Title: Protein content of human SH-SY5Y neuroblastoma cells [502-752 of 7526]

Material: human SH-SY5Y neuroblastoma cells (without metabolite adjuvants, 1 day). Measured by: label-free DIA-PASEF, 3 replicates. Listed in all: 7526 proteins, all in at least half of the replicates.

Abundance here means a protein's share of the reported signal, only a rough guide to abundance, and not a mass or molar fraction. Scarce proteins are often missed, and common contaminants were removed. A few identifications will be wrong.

502. PSME2 Proteasome activator complex subunit 2 | 0.033%
503. PSMA5 Proteasome subunit alpha type-5 | 0.033%
504. VDAC3 Non-selective voltage-gated ion channel VDAC3 | 0.033%
505. SEPTIN9 Septin-9 | 0.033%
506. BUB3 Mitotic checkpoint protein BUB3 | 0.033%
507. NOP58 Nucleolar protein 58 | 0.032%
508. GDI2 Rab GDP dissociation inhibitor beta | 0.032%
509. ANP32B Acidic leucine-rich nuclear phosphoprotein 32 family member B | 0.032%
510. MYEF2 Myelin expression factor 2 | 0.032%
511. RAB6B Ras-related protein Rab-6B | 0.032%
512. PRPF8 Pre-mRNA-processing-splicing factor 8 | 0.032%
513. APEX1 DNA repair nuclease/redox regulator APEX1 | 0.032%
514. SSB Lupus La protein | 0.032%
515. PSME1 Proteasome activator complex subunit 1 | 0.032%
516. HNRNPUL1 Heterogeneous nuclear ribonucleoprotein U-like protein 1 | 0.032%
517. SARNP SAP domain-containing ribonucleoprotein | 0.032%
518. CARHSP1 Calcium-regulated heat-stable protein 1 | 0.032%
519. DARS1 Aspartate--tRNA ligase, cytoplasmic | 0.032%
520. SF1 Splicing factor 1 | 0.032%
521. COX6C Cytochrome c oxidase subunit 6C | 0.032%
522. IMMT MICOS complex subunit MIC60 | 0.031%
523. SLC25A11 Mitochondrial 2-oxoglutarate/malate carrier protein | 0.031%
524. CSE1L Exportin-2 | 0.031%
525. IPO7 Importin-7 | 0.031%
526. NUMA1 Nuclear mitotic apparatus protein 1 | 0.031%
527. SF3B1 Splicing factor 3B subunit 1 | 0.031%
528. NEFM Neurofilament medium polypeptide | 0.031%
529. PSMD6 26S proteasome non-ATPase regulatory subunit 6 | 0.031%
530. TMEM33 Transmembrane protein 33 | 0.031%
531. CAND1 Cullin-associated NEDD8-dissociated protein 1 | 0.031%
532. MYDGF Myeloid-derived growth factor | 0.031%
533. PTBP2 Polypyrimidine tract-binding protein 2 | 0.031%
534. ENAH Protein enabled homolog | 0.031%
535. PSMB7 Proteasome subunit beta type-7 | 0.031%
536. HSD17B4 Peroxisomal multifunctional enzyme type 2 | 0.03%
537. SF3B2 Splicing factor 3B subunit 2 | 0.03%
538. PSMD11 26S proteasome non-ATPase regulatory subunit 11 | 0.03%
539. CLIC1 Chloride intracellular channel protein 1 | 0.03%
540. ARL6IP5 PRA1 family protein 3 | 0.03%
541. CNN3 Calponin-3 | 0.03%
542. AKR1A1 Aldo-keto reductase family 1 member A1 | 0.03%
543. TALDO1 Transaldolase | 0.03%
544. SNRPA U1 small nuclear ribonucleoprotein A | 0.03%
545. DHX15 ATP-dependent RNA helicase DHX15 | 0.03%
546. PSMB2 Proteasome subunit beta type-2 | 0.03%
547. ATP1A3 Sodium/potassium-transporting ATPase subunit alpha-3 | 0.03%
548. BCLAF1 Bcl-2-associated transcription factor 1 | 0.03%
549. PLK1 Serine/threonine-protein kinase PLK1 | 0.03%
550. SCCPDH Saccharopine dehydrogenase-like oxidoreductase | 0.03%
551. PABPC4 Polyadenylate-binding protein 4 | 0.03%
552. UBE2M NEDD8-conjugating enzyme Ubc12 | 0.03%
553. INA Alpha-internexin | 0.029%
554. MAT2A S-adenosylmethionine synthase isoform type-2 | 0.029%
555. TMED9 Transmembrane emp24 domain-containing protein 9 | 0.029%
556. RAB2A Ras-related protein Rab-2A | 0.029%
557. NOP56 Nucleolar protein 56 | 0.029%
558. DDX6 Probable ATP-dependent RNA helicase DDX6 | 0.029%
559. PPP1CB Serine/threonine-protein phosphatase PP1-beta catalytic subunit | 0.029%
560. ENO2 Gamma-enolase | 0.029%
561. GLO1 Lactoylglutathione lyase | 0.029%
562. H2AX Histone H2AX | 0.029%
563. SNRPA1 U2 small nuclear ribonucleoprotein A' | 0.029%
564. MCM7 DNA replication licensing factor MCM7 | 0.029%
565. PLD3 5'-3' exonuclease PLD3 | 0.029%
566. SRI Sorcin | 0.029%
567. FKBP2 Peptidyl-prolyl cis-trans isomerase FKBP2 | 0.029%
568. RBBP4 Histone-binding protein RBBP4 | 0.029%
569. MYL9 Myosin regulatory light polypeptide 9 | 0.029%
570. ETFB Electron transfer flavoprotein subunit beta | 0.029%
571. HARS1 Histidine--tRNA ligase, cytoplasmic | 0.029%
572. CROCC Rootletin | 0.029%
573. TMED2 Transmembrane emp24 domain-containing protein 2 | 0.029%
574. GAR1 H/ACA ribonucleoprotein complex subunit 1 | 0.029%
575. ACTR2 Actin-related protein 2 | 0.029%
576. ESD S-formylglutathione hydrolase | 0.029%
577. ACTN4 Alpha-actinin-4 | 0.029%
578. MRPL12 Large ribosomal subunit protein bL12m | 0.028%
579. MANF Mesencephalic astrocyte-derived neurotrophic factor | 0.028%
580. PSMA2 Proteasome subunit alpha type-2 | 0.028%
581. EIF3C Eukaryotic translation initiation factor 3 subunit C | 0.028%
582. OAT Ornithine aminotransferase, mitochondrial | 0.028%
583. RALB Ras-related protein Ral-B | 0.028%
584. TBCA Tubulin-specific chaperone A | 0.028%
585. RAB5C Ras-related protein Rab-5C | 0.028%
586. RBM39 RNA-binding protein 39 | 0.028%
587. ADH5 Alcohol dehydrogenase class-3 | 0.028%
588. TXNDC12 Thioredoxin domain-containing protein 12 | 0.028%
589. FUS RNA-binding protein FUS | 0.028%
590. RPS17 Small ribosomal subunit protein eS17 | 0.028%
591. CNPY2 Protein canopy homolog 2 | 0.028%
592. UBQLN1 Ubiquilin-1 | 0.028%
593. NUP93 Nuclear pore complex protein Nup93 | 0.028%
594. ATP1B1 Sodium/potassium-transporting ATPase subunit beta-1 | 0.028%
595. CSTB Cystatin-B | 0.027%
596. PSMD3 26S proteasome non-ATPase regulatory subunit 3 | 0.027%
597. PDHA1 Pyruvate dehydrogenase E1 component subunit alpha, somatic form, mitochondrial | 0.027%
598. NOP2 28S rRNA (cytosine(4447)-C(5))-methyltransferase | 0.027%
599. KARS1 Lysine--tRNA ligase | 0.027%
600. SURF4 Surfeit locus protein 4 | 0.027%
601. SEC61B Protein transport protein Sec61 subunit beta | 0.027%
602. HSPH1 Heat shock protein 105 kDa | 0.027%
603. MYH14 Myosin-14 | 0.027%
604. LSM6 U6 snRNA-associated Sm-like protein LSm6 | 0.027%
605. TXNDC5 Thioredoxin domain-containing protein 5 | 0.027%
606. PGRMC2 Membrane-associated progesterone receptor component 2 | 0.027%
607. ACLY ATP-citrate synthase | 0.027%
608. SNRNP40 U5 small nuclear ribonucleoprotein 40 kDa protein | 0.027%
609. EIF2S3 Eukaryotic translation initiation factor 2 subunit 3 | 0.027%
610. RPN2 Dolichyl-diphosphooligosaccharide--protein glycosyltransferase subunit 2 | 0.027%
611. CLTA Clathrin light chain A | 0.027%
612. AIFM1 Apoptosis-inducing factor 1, mitochondrial | 0.027%
613. EIF3H Eukaryotic translation initiation factor 3 subunit H | 0.027%
614. TOP1 DNA topoisomerase 1 | 0.027%
615. BOLA2 BolA-like protein 2 | 0.027%
616. UGGT1 UDP-glucose:glycoprotein glucosyltransferase 1 | 0.027%
617. ATIC Bifunctional purine biosynthesis protein ATIC | 0.026%
618. HADH Hydroxyacyl-coenzyme A dehydrogenase, mitochondrial | 0.026%
619. G3BP1 Ras GTPase-activating protein-binding protein 1 | 0.026%
620. VAPA Vesicle-associated membrane protein-associated protein A | 0.026%
621. GNAS Guanine nucleotide-binding protein G(s) subunit alpha isoforms short | 0.026%
622. DPYSL5 Dihydropyrimidinase-related protein 5 | 0.026%
623. CKAP4 Cytoskeleton-associated protein 4 | 0.026%
624. ASAP2 Arf-GAP with SH3 domain, ANK repeat and PH domain-containing protein 2 | 0.026%
625. API5 Apoptosis inhibitor 5 | 0.026%
626. NOLC1 Nucleolar and coiled-body phosphoprotein 1 | 0.026%
627. GLUD2 Glutamate dehydrogenase 2, mitochondrial | 0.026%
628. AK1 Adenylate kinase isoenzyme 1 | 0.026%
629. DLST Dihydrolipoyllysine-residue succinyltransferase component of 2-oxoglutarate dehydrogenase complex, mitochondrial | 0.026%
630. WDR17 WD repeat-containing protein 17 | 0.026%
631. LMNB2 Lamin-B2 | 0.026%
632. ARPC5 Actin-related protein 2/3 complex subunit 5 | 0.026%
633. MTHFD1 C-1-tetrahydrofolate synthase, cytoplasmic | 0.026%
634. VPS35 Vacuolar protein sorting-associated protein 35 | 0.026%
635. RBM4 RNA-binding protein 4 | 0.026%
636. FLNB Filamin-B | 0.026%
637. ANXA6 Annexin A6 | 0.026%
638. NARS1 Asparagine--tRNA ligase, cytoplasmic | 0.026%
639. CAMK2D Calcium/calmodulin-dependent protein kinase type II subunit delta | 0.026%
640. SEPTIN11 Septin-11 | 0.026%
641. TPT1 Translationally-controlled tumor protein | 0.026%
642. ETFA Electron transfer flavoprotein subunit alpha, mitochondrial | 0.026%
643. RPL36AL Ribosomal protein eL42-like | 0.026%
644. SEC11A Signal peptidase complex catalytic subunit SEC11A | 0.026%
645. FDPS Farnesyl pyrophosphate synthase | 0.026%
646. ARL8A ADP-ribosylation factor-like protein 8A | 0.025%
647. PDHB Pyruvate dehydrogenase E1 component subunit beta, mitochondrial | 0.025%
648. RAD23B UV excision repair protein RAD23 homolog B | 0.025%
649. CTTN Src substrate cortactin | 0.025%
650. TFAM Transcription factor A, mitochondrial | 0.025%
651. DNM1L Dynamin-1-like protein | 0.025%
652. SEC61A1 Protein transport protein Sec61 subunit alpha isoform 1 | 0.025%
653. GET3 ATPase GET3 | 0.025%
654. ACADM Medium-chain specific acyl-CoA dehydrogenase, mitochondrial | 0.025%
655. PPP1CA Serine/threonine-protein phosphatase PP1-alpha catalytic subunit | 0.025%
656. TOMM40 Mitochondrial import receptor subunit TOM40 homolog | 0.025%
657. LUC7L2 Putative RNA-binding protein Luc7-like 2 | 0.025%
658. DDX17 Probable ATP-dependent RNA helicase DDX17 | 0.025%
659. DPYSL3 Dihydropyrimidinase-related protein 3 | 0.025%
660. ETF1 Eukaryotic peptide chain release factor subunit 1 | 0.025%
661. SLC25A24 Mitochondrial adenyl nucleotide antiporter SLC25A24 | 0.025%
662. G6PD Glucose-6-phosphate 1-dehydrogenase | 0.025%
663. ALDH18A1 Delta-1-pyrroline-5-carboxylate synthase | 0.025%
664. MCM6 DNA replication licensing factor MCM6 | 0.025%
665. FKBP3 Peptidyl-prolyl cis-trans isomerase FKBP3 | 0.025%
666. CHD5 Chromodomain-helicase-DNA-binding protein 5 | 0.025%
667. DDX18 ATP-dependent RNA helicase DDX18 | 0.025%
668. BAZ1B Tyrosine-protein kinase BAZ1B | 0.025%
669. SSR3 Translocon-associated protein subunit gamma | 0.025%
670. IARS2 Isoleucine--tRNA ligase, mitochondrial | 0.024%
671. IPO5 Importin-5 | 0.024%
672. SMARCC2 SWI/SNF complex subunit SMARCC2 | 0.024%
673. PSMC2 26S proteasome regulatory subunit 7 | 0.024%
674. CPNE3 Copine-3 | 0.024%
675. DAZAP1 DAZ-associated protein 1 | 0.024%
676. IMPDH2 Inosine-5'-monophosphate dehydrogenase 2 | 0.024%
677. LONP1 Lon protease homolog, mitochondrial | 0.024%
678. PSMB1 Proteasome subunit beta type-1 | 0.024%
679. GMPS GMP synthase [glutamine-hydrolyzing] | 0.024%
680. IARS1 Isoleucine--tRNA ligase, cytoplasmic | 0.024%
681. SPTAN1 Spectrin alpha chain, non-erythrocytic 1 | 0.024%
682. GCSH Glycine cleavage system H protein, mitochondrial | 0.024%
683. MSH2 DNA mismatch repair protein Msh2 | 0.024%
684. SEC23B Protein transport protein Sec23B | 0.024%
685. MCM3 DNA replication licensing factor MCM3 | 0.024%
686. PSMB5 Proteasome subunit beta type-5 | 0.024%
687. MCM4 DNA replication licensing factor MCM4 | 0.024%
688. KRAS GTPase KRas | 0.024%
689. NDUFB10 NADH dehydrogenase [ubiquinone] 1 beta subcomplex subunit 10 | 0.024%
690. PABPC3 Polyadenylate-binding protein 3 | 0.024%
691. COPA Coatomer subunit alpha | 0.024%
692. PSMC3 26S proteasome regulatory subunit 6A | 0.024%
693. VPS13A Intermembrane lipid transfer protein VPS13A | 0.024%
694. NPEPPS Puromycin-sensitive aminopeptidase | 0.024%
695. CTBP2 C-terminal-binding protein 2 | 0.024%
696. PGLS 6-phosphogluconolactonase | 0.024%
697. UBE2V1 Ubiquitin-conjugating enzyme E2 variant 1 | 0.024%
698. SORD Sorbitol dehydrogenase | 0.024%
699. UBA2 SUMO-activating enzyme subunit 2 | 0.024%
700. GSTM2 Glutathione S-transferase Mu 2 | 0.024%
701. CPT1A Carnitine O-palmitoyltransferase 1, liver isoform | 0.024%
702. SEC13 Protein SEC13 homolog | 0.024%
703. MTCH2 Mitochondrial carrier homolog 2 | 0.023%
704. BASP1 Brain acid soluble protein 1 | 0.023%
705. PSMD12 26S proteasome non-ATPase regulatory subunit 12 | 0.023%
706. OLA1 Obg-like ATPase 1 | 0.023%
707. NSF Vesicle-fusing ATPase | 0.023%
708. EML4 Echinoderm microtubule-associated protein-like 4 | 0.023%
709. EIF3G Eukaryotic translation initiation factor 3 subunit G | 0.023%
710. COX7A2 Cytochrome c oxidase subunit 7A2, mitochondrial | 0.023%
711. CPSF7 Cleavage and polyadenylation specificity factor subunit 7 | 0.023%
712. NUDT5 ADP-sugar pyrophosphatase | 0.023%
713. PSMB4 Proteasome subunit beta type-4 | 0.023%
714. ELOC Elongin-C | 0.023%
715. ST13 Hsc70-interacting protein | 0.023%
716. SSR4 Translocon-associated protein subunit delta | 0.023%
717. ATP5F1D ATP synthase F(1) complex subunit delta, mitochondrial | 0.023%
718. CD59 CD59 glycoprotein | 0.023%
719. TOMM20 Mitochondrial import receptor subunit TOM20 homolog | 0.023%
720. HMGB3 High mobility group protein B3 | 0.023%
721. RAB13 Ras-related protein Rab-13 | 0.023%
722. OTUB1 Ubiquitin thioesterase OTUB1 | 0.023%
723. PSMC1 26S proteasome regulatory subunit 4 | 0.023%
724. SLC25A1 Tricarboxylate transport protein, mitochondrial | 0.023%
725. MYO1B Unconventional myosin-Ib | 0.023%
726. HSPA4 Heat shock 70 kDa protein 4 | 0.023%
727. LRRC47 Leucine-rich repeat-containing protein 47 | 0.023%
728. NAMPT Nicotinamide phosphoribosyltransferase | 0.023%
729. EMG1 Ribosomal RNA small subunit methyltransferase NEP1 | 0.023%
730. RTN3 Reticulon-3 | 0.023%
731. THRAP3 Thyroid hormone receptor-associated protein 3 | 0.023%
732. RAB1B Ras-related protein Rab-1B | 0.023%
733. NCAM1 Neural cell adhesion molecule 1 | 0.023%
734. NUDT21 Cleavage and polyadenylation specificity factor subunit 5 | 0.023%
735. PAFAH1B1 Platelet-activating factor acetylhydrolase IB subunit beta | 0.022%
736. MARCKS Myristoylated alanine-rich C-kinase substrate | 0.022%
737. DPYSL4 Dihydropyrimidinase-related protein 4 | 0.022%
738. RTCB RNA-splicing ligase RtcB homolog | 0.022%
739. AHSA1 Activator of 90 kDa heat shock protein ATPase homolog 1 | 0.022%
740. SUB1 Activated RNA polymerase II transcriptional coactivator p15 | 0.022%
741. PFKM ATP-dependent 6-phosphofructokinase, muscle type | 0.022%
742. FKBP1A Peptidyl-prolyl cis-trans isomerase FKBP1A | 0.022%
743. TMEM97 Sigma intracellular receptor 2 | 0.022%
744. TARDBP TAR DNA-binding protein 43 | 0.022%
745. EMD Emerin | 0.022%
746. ALDH9A1 4-trimethylaminobutyraldehyde dehydrogenase | 0.022%
747. SDHA Succinate dehydrogenase [ubiquinone] flavoprotein subunit, mitochondrial | 0.022%
748. SPTBN1 Spectrin beta chain, non-erythrocytic 1 | 0.022%
749. FTSJ3 pre-rRNA 2'-O-ribose RNA methyltransferase FTSJ3 | 0.022%
750. TLN1 Talin-1 | 0.022%
751. DNAJA1 DnaJ homolog subfamily A member 1 | 0.022%
752. NDUFS3 NADH dehydrogenase [ubiquinone] iron-sulfur protein 3, mitochondrial | 0.022%